# Eef1akmt1 – EEF1A lysine methyltransferase 1 in Rattus norvegicus

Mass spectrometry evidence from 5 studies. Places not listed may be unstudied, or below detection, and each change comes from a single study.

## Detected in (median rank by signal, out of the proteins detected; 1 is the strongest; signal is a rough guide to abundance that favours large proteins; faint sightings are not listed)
spinal cord [#2300 of 6700 (2 studies, 1100 to 3500)]
PC12 cells [#1900 of 3900 (1 study)]
cultured neuronal cells [#3600 of 6300 (1 study)]
heart primordium [#4300 of 7200 (1 study)]